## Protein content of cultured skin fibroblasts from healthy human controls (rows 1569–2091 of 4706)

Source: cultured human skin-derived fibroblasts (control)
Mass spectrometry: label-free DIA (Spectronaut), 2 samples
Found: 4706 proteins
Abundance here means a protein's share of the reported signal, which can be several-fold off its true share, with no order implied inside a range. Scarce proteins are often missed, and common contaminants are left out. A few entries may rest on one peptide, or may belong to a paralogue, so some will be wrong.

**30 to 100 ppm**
ABCF2 – ATP-binding cassette sub-family F member 2
ABCF3 – ATP-binding cassette sub-family F member 3
ACOT1 – Acyl-coenzyme A thioesterase 1
ACOT13 – Acyl-coenzyme A thioesterase 13
ACOX1 – Peroxisomal acyl-coenzyme A oxidase 1
ACSL3 – Fatty acid CoA ligase Acsl3
ACTR10 – Actin-related protein 10
ADAR – Double-stranded RNA-specific adenosine deaminase
ADD3 – Gamma-adducin
ADH1B – All-trans-retinol dehydrogenase [NAD(+)] ADH1B
ADI1 – Acireductone dioxygenase
ADK – Adenosine kinase
ADRM1 – Proteasomal ubiquitin receptor ADRM1
ADSL – Adenylosuccinate lyase
AGA – N(4)-(beta-N-acetylglucosaminyl)-L-asparaginase
AGPAT1 – 1-acyl-sn-glycerol-3-phosphate acyltransferase alpha
AGTRAP – Type-1 angiotensin II receptor-associated protein
AIFM1 – Apoptosis-inducing factor 1, mitochondrial
AIP – AH receptor-interacting protein
AK5 – Adenylate kinase isoenzyme 5
AKAP12 – A-kinase anchor protein 12
AKR1C3 – Aldo-keto reductase family 1 member C3
ALDH16A1 – Aldehyde dehydrogenase family 16 member A1
ALDH2 – Aldehyde dehydrogenase, mitochondrial
ALDH4A1 – Delta-1-pyrroline-5-carboxylate dehydrogenase, mitochondrial
ALG2 – Alpha-1,3/1,6-mannosyltransferase ALG2
ANKRD13A – Ankyrin repeat domain-containing protein 13A
ANP32B – Acidic leucine-rich nuclear phosphoprotein 32 family member B
ANP32E – Acidic leucine-rich nuclear phosphoprotein 32 family member E
AP1S1 – AP-1 complex subunit sigma-1A
AP1S2 – AP-1 complex subunit sigma-2
ARF5 – ADP-ribosylation factor 5
ARFGAP3 – ADP-ribosylation factor GTPase-activating protein 3
ARFIP1 – Arfaptin-1
ARGLU1 – Arginine and glutamate-rich protein 1
ARHGAP18 – Rho GTPase-activating protein 18
ARHGEF1 – Rho guanine nucleotide exchange factor 1
ARIH1 – E3 ubiquitin-protein ligase ARIH1
ARL2 – ADP-ribosylation factor-like protein 2
ARMCX1 – Armadillo repeat-containing X-linked protein 1
ARPP19 – cAMP-regulated phosphoprotein 19
ARSB – Arylsulfatase B
ATAD3A – ATPase family AAA domain-containing protein 3A
ATG4B – Cysteine protease ATG4B
ATP1B1 – Sodium/potassium-transporting ATPase subunit beta-1
ATP5IF1 – ATPase inhibitor, mitochondrial
ATP5MK – ATP synthase F(0) complex subunit k, mitochondrial
ATP6AP1 – V-type proton ATPase subunit S1
ATP6V0A1 – V-type proton ATPase 116 kDa subunit a 1
ATP6V1H – V-type proton ATPase subunit H
ATXN10 – Ataxin-10
ATXN2L – Ataxin-2-like protein
B3GNT9 – UDP-GlcNAc:betaGal beta-1,3-N-acetylglucosaminyltransferase 9
BAG6 – Large proline-rich protein BAG6
BCL2L1 – Bcl-2-like protein 1
BLVRB – Flavin reductase (NADPH)
BMP2K – BMP-2-inducible protein kinase
BRD4 – Bromodomain-containing protein 4
BROX – BRO1 domain-containing protein BROX
BTF3L4 – Transcription factor BTF3 homolog 4
C11orf68 – UPF0696 protein C11orf68
C11orf98 – Uncharacterized protein C11orf98
C2CD5 – C2 domain-containing protein 5
C8orf82 – UPF0598 protein C8orf82
CAB39 – Calcium-binding protein 39
CASP3 – Caspase-3
CBX3 – Chromobox protein homolog 3
CCAR2 – Cell cycle and apoptosis regulator protein 2
CCBE1 – Collagen and calcium-binding EGF domain-containing protein 1
CCDC90B – Coiled-coil domain-containing protein 90B, mitochondrial
CD276 – CD276 antigen
CD55 – Complement decay-accelerating factor
CD9 – CD9 antigen
CDC123 – Translation initiation factor eIF2 assembly protein
CDC27 – Cell division cycle protein 27 homolog
CDC42EP1 – Cdc42 effector protein 1
CDC42EP3 – Cdc42 effector protein 3
CDC5L – Cell division cycle 5-like protein
CDH2 – Cadherin-2
CDK1 – Cyclin-dependent kinase 1
CDKN2A – Cyclin-dependent kinase inhibitor 2A
CELF1 – CUGBP Elav-like family member 1
CEP170 – Centrosomal protein of 170 kDa
CES2 – Cocaine esterase
CHERP – Calcium homeostasis endoplasmic reticulum protein
CHMP1A – Charged multivesicular body protein 1a
CHMP5 – Charged multivesicular body protein 5
CHMP6 – Charged multivesicular body protein 6
CHORDC1 – Cysteine and histidine-rich domain-containing protein 1
CIAPIN1 – Anamorsin
CLEC16A – Protein CLEC16A
CLIP1 – CAP-Gly domain-containing linker protein 1
CLMP – CXADR-like membrane protein
CLPTM1 – Putative lipid scramblase CLPTM1
CNOT1 – CCR4-NOT transcription complex subunit 1
COL5A1 – Collagen alpha-1(V) chain
COMMD1 – COMM domain-containing protein 1
COPS2 – COP9 signalosome complex subunit 2
COX5A – Cytochrome c oxidase subunit 5A, mitochondrial
CPOX – Oxygen-dependent coproporphyrinogen-III oxidase, mitochondrial
CPPED1 – Serine/threonine-protein phosphatase CPPED1
CSPG4 – Chondroitin sulfate proteoglycan 4
CSRP2 – Cysteine and glycine-rich protein 2
CTBP2 – C-terminal-binding protein 2
CTH – Cystathionine gamma-lyase
CTPS2 – CTP synthase 2
CUL4B – Cullin-4B
CYP1B1 – Cytochrome P450 1B1
CYP51A1 – Lanosterol 14-alpha demethylase
DAP – Death-associated protein 1
DCTN3 – Dynactin subunit 3
DCTN4 – Dynactin subunit 4
DDAH1 – N(G),N(G)-dimethylarginine dimethylaminohydrolase 1
DDRGK1 – DDRGK domain-containing protein 1
DDX19A – ATP-dependent RNA helicase DDX19A
DDX19B – ATP-dependent RNA helicase DDX19B
DDX39A – ATP-dependent RNA helicase DDX39A
DECR2 – Peroxisomal 2,4-dienoyl-CoA reductase [(3E)-enoyl-CoA-producing]
DFFA – DNA fragmentation factor subunit alpha
DHRS7 – Dehydrogenase/reductase SDR family member 7
DIAPH1 – Protein diaphanous homolog 1
DNAJB1 – DnaJ homolog subfamily B member 1
DNAJB11 – DnaJ homolog subfamily B member 11
DNAJC10 – DnaJ homolog subfamily C member 10
DNAJC8 – DnaJ homolog subfamily C member 8
DNAJC9 – DnaJ homolog subfamily C member 9
DNM2 – Dynamin-2
DNPEP – Aspartyl aminopeptidase
DNPH1 – 5-hydroxymethyl-dUMP N-hydrolase
DPP4 – Dipeptidyl peptidase 4
DPP9 – Dipeptidyl peptidase 9
DR1 – Protein Dr1
DRG1 – Developmentally-regulated GTP-binding protein 1
DRG2 – Developmentally-regulated GTP-binding protein 2
DST – Dystonin
DYNLL1 – Dynein light chain 1, cytoplasmic
EBP – 3-beta-hydroxysteroid-Delta(8),Delta(7)-isomerase
EDC4 – Enhancer of mRNA-decapping protein 4
EEF1E1 – Eukaryotic translation elongation factor 1 epsilon-1
EIF2AK2 – Interferon-induced, double-stranded RNA-activated protein kinase
EIF2B3 – Translation initiation factor eIF2B subunit gamma
EIF2B4 – Translation initiation factor eIF2B subunit delta
EIF3M – Eukaryotic translation initiation factor 3 subunit M
EMC2 – ER membrane protein complex subunit 2
EMC3 – ER membrane protein complex subunit 3
EMC4 – ER membrane protein complex subunit 4
EMG1 – Ribosomal RNA small subunit methyltransferase NEP1
EML2 – Echinoderm microtubule-associated protein-like 2
EPB41L2 – Band 4.1-like protein 2
EPM2AIP1 – EPM2A-interacting protein 1
EPS15L1 – Epidermal growth factor receptor substrate 15-like 1
EPS8 – Epidermal growth factor receptor kinase substrate 8
ERBIN – Erbin
ERCC2 – General transcription and DNA repair factor IIH helicase subunit XPD
ERH – Enhancer of rudimentary homolog
EXOC7 – Exocyst complex component 7
FADD – FAS-associated death domain protein
FAM162A – Protein FAM162A
FAM241A – Uncharacterized protein FAM241A
FAP – Prolyl endopeptidase FAP
FBN1 – Fibrillin-1
FBXO30 – F-box only protein 30
FKBP14 – Peptidyl-prolyl cis-trans isomerase FKBP14
FKBP7 – Peptidyl-prolyl cis-trans isomerase FKBP7
FKBP8 – Peptidyl-prolyl cis-trans isomerase FKBP8
FNBP1 – Formin-binding protein 1
FNTA – Protein farnesyltransferase/geranylgeranyltransferase type-1 subunit alpha
GAA – Lysosomal alpha-glucosidase
GATD1 – Glutamine amidotransferase-like class 1 domain-containing protein 1
GCSH – Glycine cleavage system H protein, mitochondrial
GFPT2 – Glutamine--fructose-6-phosphate aminotransferase [isomerizing] 2
GHITM – Growth hormone-inducible transmembrane protein
GIPC1 – PDZ domain-containing protein GIPC1
GJA1 – Gap junction alpha-1 protein
GLA – Alpha-galactosidase A
GLG1 – Golgi apparatus protein 1
GLRX – Glutaredoxin-1
GLT8D1 – Glycosyltransferase 8 domain-containing protein 1
GLUL – Glutamine synthetase
GNAI1 – Guanine nucleotide-binding protein G(i) subunit alpha-1
GNB1 – Guanine nucleotide-binding protein G(I)/G(S)/G(T) subunit beta-1
GNB2 – Guanine nucleotide-binding protein G(I)/G(S)/G(T) subunit beta-2
GNB4 – Guanine nucleotide-binding protein subunit beta-4
GNL2 – Nucleolar GTP-binding protein 2
GOLGA2 – Golgin subfamily A member 2
GOLIM4 – Golgi integral membrane protein 4
GOSR2 – Golgi SNAP receptor complex member 2
GPATCH4 – G patch domain-containing protein 4
GPD2 – Glycerol-3-phosphate dehydrogenase, mitochondrial
GPT2 – Alanine aminotransferase 2
GRB2 – Growth factor receptor-bound protein 2
GRPEL1 – GrpE protein homolog 1, mitochondrial
GSDME – Gasdermin-E
GSK3B – Glycogen synthase kinase-3 beta
GSPT2 – Eukaryotic peptide chain release factor GTP-binding subunit ERF3B
GSTT1 – Glutathione S-transferase theta-1
GTF2I – General transcription factor II-I
H1-10 – Histone H1.10
HAT1 – Histone acetyltransferase type B catalytic subunit
HCFC1 – Host cell factor 1
HDAC3 – Histone deacetylase 3
HIBADH – 3-hydroxyisobutyrate dehydrogenase, mitochondrial
HMGB2 – High mobility group protein B2
HNRNPH2 – Heterogeneous nuclear ribonucleoprotein H2
HNRNPUL1 – Heterogeneous nuclear ribonucleoprotein U-like protein 1
HRAS – GTPase HRas
HSPB2 – Heat shock protein beta-2
HSPBP1 – Hsp70-binding protein 1
IARS2 – Isoleucine--tRNA ligase, mitochondrial
IGF2BP1 – Insulin-like growth factor 2 mRNA-binding protein 1
IGF2BP2 – Insulin-like growth factor 2 mRNA-binding protein 2
IGF2R – Cation-independent mannose-6-phosphate receptor
IGFBP7 – Insulin-like growth factor-binding protein 7
IKBKG – NF-kappa-B essential modulator
INF2 – Inverted formin-2
INPPL1 – Phosphatidylinositol 3,4,5-trisphosphate 5-phosphatase 2
IPO4 – Importin-4
IRGQ – Immunity-related GTPase family Q protein
ISLR2 – Immunoglobulin superfamily containing leucine-rich repeat protein 2
IST1 – IST1 homolog
ITGA11 – Integrin alpha-11
KANK2 – KN motif and ankyrin repeat domain-containing protein 2
KDELR1 – ER lumen protein-retaining receptor 1
KYAT3 – Kynurenine--oxoglutarate transaminase 3
LAMTOR2 – Ragulator complex protein LAMTOR2
LARP4B – La-related protein 4B
LCLAT1 – Lysocardiolipin acyltransferase 1
LEMD3 – Inner nuclear membrane protein Man1
LETM1 – Mitochondrial proton/calcium exchanger protein
LGMN – Legumain
LMAN2L – VIP36-like protein
LNPK – Endoplasmic reticulum junction formation protein lunapark
LRRC40 – Leucine-rich repeat-containing protein 40
LSM2 – U6 snRNA-associated Sm-like protein LSm2
LSM3 – U6 snRNA-associated Sm-like protein LSm3
LSM6 – U6 snRNA-associated Sm-like protein LSm6
LSM7 – U6 snRNA-associated Sm-like protein LSm7
LYPLA2 – Acyl-protein thioesterase 2
MAGEB2 – Melanoma-associated antigen B2
MAGT1 – Dolichyl-diphosphooligosaccharide--protein glycosyltransferase subunit MAGT1
MAN1A1 – Mannosyl-oligosaccharide 1,2-alpha-mannosidase IA
MAN2B1 – Lysosomal alpha-mannosidase
MANF – Mesencephalic astrocyte-derived neurotrophic factor
MAP1LC3A – Microtubule-associated protein 1 light chain 3 alpha
MAP2K1 – Dual specificity mitogen-activated protein kinase kinase 1
MAP2K2 – Dual specificity mitogen-activated protein kinase kinase 2
MAPK14 – Mitogen-activated protein kinase 14
MAPK3 – Mitogen-activated protein kinase 3
MAVS – Mitochondrial antiviral-signaling protein
MCM3 – DNA replication licensing factor MCM3
MCM4 – DNA replication licensing factor MCM4
MCM6 – DNA replication licensing factor MCM6
MCRIP1 – Mapk-regulated corepressor-interacting protein 1
ME2 – NAD-dependent malic enzyme, mitochondrial
MEAK7 – MTOR-associated protein MEAK7
MESD – LRP chaperone MESD
METTL1 – tRNA (guanine-N(7)-)-methyltransferase
MFGE8 – Lactadherin
MFSD10 – Major facilitator superfamily domain-containing protein 10
MGAT2 – Alpha-1,6-mannosyl-glycoprotein 2-beta-N-acetylglucosaminyltransferase
MGST2 – Microsomal glutathione S-transferase 2
MIA3 – Transport and Golgi organization protein 1 homolog
MICOS13 – MICOS complex subunit MIC13
MINPP1 – Multiple inositol polyphosphate phosphatase 1
MOB4 – MOB-like protein phocein
MPRIP – Myosin phosphatase Rho-interacting protein
MRPL22 – Large ribosomal subunit protein uL22m
MRPL37 – Large ribosomal subunit protein mL37
MT-ND2 – NADH-ubiquinone oxidoreductase chain 2
MTHFD2 – Bifunctional methylenetetrahydrofolate dehydrogenase/cyclohydrolase, mitochondrial
MVD – Diphosphomevalonate decarboxylase
MYBBP1A – Myb-binding protein 1A
MYO5A – Unconventional myosin-Va
NAA15 – N-alpha-acetyltransferase 15, NatA auxiliary subunit
NAE1 – NEDD8-activating enzyme E1 regulatory subunit
NAGA – Alpha-N-acetylgalactosaminidase
NAPG – Gamma-soluble NSF attachment protein
NASP – Nuclear autoantigenic sperm protein
NCSTN – Nicastrin
NDUFA11 – NADH dehydrogenase [ubiquinone] 1 alpha subcomplex subunit 11
NDUFA2 – NADH dehydrogenase [ubiquinone] 1 alpha subcomplex subunit 2
NDUFA8 – NADH dehydrogenase [ubiquinone] 1 alpha subcomplex subunit 8
NDUFAB1 – Acyl carrier protein, mitochondrial
NDUFB11 – NADH dehydrogenase [ubiquinone] 1 beta subcomplex subunit 11, mitochondrial
NDUFS2 – NADH dehydrogenase [ubiquinone] iron-sulfur protein 2, mitochondrial
NDUFS8 – NADH dehydrogenase [ubiquinone] iron-sulfur protein 8, mitochondrial
NEGR1 – Neuronal growth regulator 1
NEK9 – Serine/threonine-protein kinase Nek9
NELFB – Negative elongation factor B
NF1 – Neurofibromin
NFIC – Nuclear factor 1 C-type
NFU1 – NFU1 iron-sulfur cluster scaffold homolog, mitochondrial
NIFK – MKI67 FHA domain-interacting nucleolar phosphoprotein
NIPSNAP3A – Protein NipSnap homolog 3A
NKTR – NK-tumor recognition protein
NLN – Neurolysin, mitochondrial
NRBP1 – Nuclear receptor-binding protein
NRDC – Nardilysin
NRM – Nurim
NT5C – 5'(3')-deoxyribonucleotidase, cytosolic type
NUBP2 – Cytosolic Fe-S cluster assembly factor NUBP2
NUCKS1 – Nuclear ubiquitous casein and cyclin-dependent kinase substrate 1
NUMA1 – Nuclear mitotic apparatus protein 1
NUP37 – Nucleoporin Nup37
NXN – Nucleoredoxin
OCC1 – Overexpressed in colon carcinoma 1 protein
OGA – Protein O-GlcNAcase
OS9 – Protein OS-9
OSTF1 – Osteoclast-stimulating factor 1
OXCT1 – Succinyl-CoA:3-ketoacid coenzyme A transferase 1, mitochondrial
P3H4 – Endoplasmic reticulum protein SC65
PABPN1 – Polyadenylate-binding protein 2
PANK2 – Pantothenate kinase 2, mitochondrial
PARP1 – Poly [ADP-ribose] polymerase 1
PAWR – PRKC apoptosis WT1 regulator protein
PBDC1 – Protein PBDC1
PCBD1 – Pterin-4-alpha-carbinolamine dehydratase
PCNP – PEST proteolytic signal-containing nuclear protein
PCOLCE – Procollagen C-endopeptidase enhancer 1
PDCD4 – Programmed cell death protein 4
PDCL – Phosducin-like protein
PDE12 – 2',5'-phosphodiesterase 12
PDHB – Pyruvate dehydrogenase E1 component subunit beta, mitochondrial
PGM2 – Phosphopentomutase
PGP – Glycerol-3-phosphate phosphatase
PHF5A – PHD finger-like domain-containing protein 5A
PHLDB1 – Pleckstrin homology-like domain family B member 1
PIGG – GPI ethanolamine phosphate transferase 2, catalytic subunit
PIN1 – Peptidyl-prolyl cis-trans isomerase NIMA-interacting 1
PITPNB – Phosphatidylinositol transfer protein beta isoform
PITRM1 – Presequence protease, mitochondrial
PLAA – Phospholipase A-2-activating protein
PLGRKT – Plasminogen receptor (KT)
PMPCB – Mitochondrial-processing peptidase subunit beta
PMVK – Phosphomevalonate kinase
POFUT2 – GDP-fucose protein O-fucosyltransferase 2
POLDIP2 – Polymerase delta-interacting protein 2
PPCS – Phosphopantothenate--cysteine ligase
PPIL3 – Peptidyl-prolyl cis-trans isomerase-like 3
PPM1G – Protein phosphatase 1G
PPP1R12B – Protein phosphatase 1 regulatory subunit 12B
PPP2R5C – Serine/threonine-protein phosphatase 2A 56 kDa regulatory subunit gamma isoform
PPP4R2 – Serine/threonine-protein phosphatase 4 regulatory subunit 2
PPP5C – Serine/threonine-protein phosphatase 5
PREB – Guanine nucleotide-exchange factor SEC12
PRKAG1 – 5'-AMP-activated protein kinase subunit gamma-1
PRKCA – Protein kinase C alpha type
PRKG1 – cGMP-dependent protein kinase 1
PROCR – Endothelial protein C receptor
PRPF4 – U4/U6 small nuclear ribonucleoprotein Prp4
PRPF6 – Pre-mRNA-processing factor 6
PRPSAP1 – Phosphoribosyl pyrophosphate synthase-associated protein 1
PRRX1 – Paired mesoderm homeobox protein 1
PSMB10 – Proteasome subunit beta type-10
PSMF1 – Proteasome inhibitor PI31 subunit
PSMG1 – Proteasome assembly chaperone 1
PTDSS1 – Phosphatidylserine synthase 1
PTGES – Prostaglandin E synthase
PTK7 – Inactive tyrosine-protein kinase 7
PTPN1 – Tyrosine-protein phosphatase non-receptor type 1
PTPN11 – Tyrosine-protein phosphatase non-receptor type 11
PTRH2 – Peptidyl-tRNA hydrolase 2, mitochondrial
PTX3 – Pentraxin-related protein PTX3
PWP1 – Periodic tryptophan protein 1 homolog
PYCARD – Apoptosis-associated speck-like protein containing a CARD
PYCR1 – Pyrroline-5-carboxylate reductase 1, mitochondrial
PYCR3 – Pyrroline-5-carboxylate reductase 3
QDPR – Dihydropteridine reductase
QKI – KH domain-containing RNA-binding protein QKI
RAB12 – Ras-related protein Rab-12
RAB5B – Ras-related protein Rab-5B
RAB6A – Ras-related protein Rab-6A
RAI14 – Ankycorbin
RBM8A – RNA-binding protein 8A
RBMS2 – RNA-binding motif, single-stranded-interacting protein 2
RBMS3 – RNA-binding motif, single-stranded-interacting protein 3
RETREG3 – Reticulophagy regulator 3
RFTN1 – Raftlin
RHBDD1 – Rhomboid-related protein 4
RHOA – Transforming protein RhoA
RHOC – Rho-related GTP-binding protein RhoC
RIC8A – Chaperone Ric-8A
RIPK1 – Receptor-interacting serine/threonine-protein kinase 1
RMDN1 – Regulator of microtubule dynamics protein 1
RNF126 – E3 ubiquitin-protein ligase RNF126
RNF213 – E3 ubiquitin-protein ligase RNF213
RPA1 – Replication protein A 70 kDa DNA-binding subunit
RPA3 – Replication protein A 14 kDa subunit
RPS27 – Small ribosomal subunit protein eS27
RPS4Y1 – Small ribosomal subunit protein eS4, Y isoform 1
RRM1 – Ribonucleoside-diphosphate reductase large subunit
RRP8 – Ribosomal RNA-processing protein 8
RTCA – RNA 3'-terminal phosphate cyclase
SAE1 – SUMO-activating enzyme subunit 1
SCAMP1 – Secretory carrier-associated membrane protein 1
SCAMP2 – Secretory carrier-associated membrane protein 2
SCARF2 – Scavenger receptor class F member 2
SCYL1 – N-terminal kinase-like protein
SDCBP – Syntenin-1
SDHA – Succinate dehydrogenase [ubiquinone] flavoprotein subunit, mitochondrial
SDSL – Serine dehydratase-like
SEC16A – Protein transport protein Sec16A
SEC23IP – SEC23-interacting protein
SELENBP1 – Methanethiol oxidase
SELENOF – Selenoprotein F
SELENOO – Protein adenylyltransferase SelO, mitochondrial
SEMA4B – Semaphorin-4B
SEMA7A – Semaphorin-7A
SERPINE1 – Plasminogen activator inhibitor 1
SET – Protein SET
SETD7 – Histone-lysine N-methyltransferase SETD7
SF1 – Splicing factor 1
SF3B4 – Splicing factor 3B subunit 4
SFXN3 – Sideroflexin-3
SGTB – Small glutamine-rich tetratricopeptide repeat-containing protein beta
SH3GLB1 – Endophilin-B1
SH3KBP1 – SH3 domain-containing kinase-binding protein 1
SKIC2 – Superkiller complex protein 2
SKP1 – S-phase kinase-associated protein 1
SLC1A4 – Neutral amino acid transporter A
SLC25A4 – ADP/ATP translocase 1
SLC31A1 – High affinity copper uptake protein 1
SLC44A2 – Choline transporter-like protein 2
SLC7A5 – Large neutral amino acids transporter small subunit 1
SLIT3 – Slit homolog 3 protein
SLX9 – Ribosome biogenesis protein SLX9 homolog
SMAP1 – Stromal membrane-associated protein 1
SMC1A – Structural maintenance of chromosomes protein 1A
SMC4 – Structural maintenance of chromosomes protein 4
SMIM20 – Small integral membrane protein 20
SMPD1 – Sphingomyelin phosphodiesterase
SMU1 – WD40 repeat-containing protein SMU1
SNAP23 – Synaptosomal-associated protein 23
SNRNP40 – U5 small nuclear ribonucleoprotein 40 kDa protein
SNRNP70 – U1 small nuclear ribonucleoprotein 70 kDa
SNX2 – Sorting nexin-2
SNX4 – Sorting nexin-4
SOD2 – Superoxide dismutase [Mn], mitochondrial
SP100 – Nuclear autoantigen Sp-100
SPTLC2 – Serine palmitoyltransferase 2
SQOR – Sulfide:quinone oxidoreductase, mitochondrial
SRA1 – Steroid receptor RNA activator 1
SRP19 – Signal recognition particle 19 kDa protein
SRP54 – Signal recognition particle subunit SRP54
SRPK2 – SRSF protein kinase 2
SRRT – Serrate RNA effector molecule homolog
STAM2 – Signal transducing adapter molecule 2
STAT6 – Signal transducer and activator of transcription 6
STK3 – Serine/threonine-protein kinase 3
STOML2 – Stomatin-like protein 2, mitochondrial
STRIP1 – Striatin-interacting protein 1
STRN3 – Striatin-3
STX12 – Syntaxin-12
STXBP3 – Syntaxin-binding protein 3
SUCLG1 – Succinate--CoA ligase [ADP/GDP-forming] subunit alpha, mitochondrial
SUCLG2 – Succinate--CoA ligase [GDP-forming] subunit beta, mitochondrial
SULF1 – Extracellular sulfatase Sulf-1
SYNC – Syncoilin
SYNE1 – Nesprin-1
TAP1 – Antigen peptide transporter 1
TAPBP – Tapasin
TBC1D24 – TBC1 domain family member 24
TBCD – Tubulin-specific chaperone D
THOP1 – Thimet oligopeptidase
TIGAR – Fructose-2,6-bisphosphatase TIGAR
TM9SF2 – Transmembrane 9 superfamily member 2
TM9SF3 – Transmembrane 9 superfamily member 3
TM9SF4 – Transmembrane 9 superfamily member 4
TMA7 – Translation machinery-associated protein 7
TMBIM1 – Protein lifeguard 3
TMCO1 – Calcium load-activated calcium channel
TMED3 – Transmembrane emp24 domain-containing protein 3
TMEM11 – Transmembrane protein 11, mitochondrial
TMPO – Lamina-associated polypeptide 2, isoforms beta/gamma
TMTC3 – Protein O-mannosyl-transferase TMTC3
TMX2 – Thioredoxin-related transmembrane protein 2
TOE1 – Target of EGR1 protein 1
TOM1 – Target of Myb1 membrane trafficking protein
TOM1L2 – TOM1-like protein 2
TOMM34 – Mitochondrial import receptor subunit TOM34
TOMM70 – Mitochondrial import receptor subunit TOM70
TP53BP1 – TP53-binding protein 1
TP53I3 – Quinone oxidoreductase PIG3
TPR – Nucleoprotein TPR
TRAF2 – TNF receptor-associated factor 2
TRAPPC4 – Trafficking protein particle complex subunit 4
TRIM25 – E3 ubiquitin/ISG15 ligase TRIM25
TRIP6 – Thyroid receptor-interacting protein 6
TRMT112 – Multifunctional methyltransferase subunit TRM112-like protein
TSC22D2 – TSC22 domain family protein 2
TSNAX – Translin-associated protein X
TST – Thiosulfate sulfurtransferase
TTC1 – Tetratricopeptide repeat protein 1
UBA3 – NEDD8-activating enzyme E1 catalytic subunit
UBE2A – Ubiquitin-conjugating enzyme E2 A
UBE2H – Ubiquitin-conjugating enzyme E2 H
UBE2L3 – Ubiquitin-conjugating enzyme E2 L3
UBE2O – (E3-independent) E2 ubiquitin-conjugating enzyme
UBLCP1 – Ubiquitin-like domain-containing CTD phosphatase 1
UBQLN1 – Ubiquilin-1
UBQLN2 – Ubiquilin-2
UBXN6 – UBX domain-containing protein 6
UCHL3 – Ubiquitin carboxyl-terminal hydrolase isozyme L3
UEVLD – Ubiquitin-conjugating enzyme E2 variant 3
UQCC1 – Ubiquinol-cytochrome c reductase complex assembly factor 1
UQCR11 – Cytochrome b-c1 complex subunit 10
UQCRQ – Cytochrome b-c1 complex subunit 8
USP10 – Ubiquitin carboxyl-terminal hydrolase 10
USP7 – Ubiquitin carboxyl-terminal hydrolase 7
UTP18 – U3 small nucleolar RNA-associated protein 18 homolog
VASN – Vasorin
VAT1L – Synaptic vesicle membrane protein VAT-1 homolog-like
VBP1 – Prefoldin subunit 3
VMA21 – Vacuolar ATPase assembly integral membrane protein VMA21
VPS35L – VPS35 endosomal protein-sorting factor-like
WASF2 – Actin-binding protein WASF2
WASHC5 – WASH complex subunit 5
WDR18 – WD repeat-containing protein 18
WDR44 – WD repeat-containing protein 44
YME1L1 – ATP-dependent zinc metalloprotease YME1L1
ZC3HAV1 – Zinc finger CCCH-type antiviral protein 1
ZFPL1 – Zinc finger protein-like 1
ZNRD2 – Protein ZNRD2